Macaca fascicularis WASHC4 – WASH complex subunit 4

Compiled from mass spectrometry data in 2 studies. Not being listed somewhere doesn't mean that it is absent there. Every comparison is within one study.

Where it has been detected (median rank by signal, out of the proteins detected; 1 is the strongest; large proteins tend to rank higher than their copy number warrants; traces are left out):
spinal cord — #2200 of 5200 (1 study)
cerebral cortex — #2500 of 5300 (1 study)
liver — #2700 of 4300 (1 study)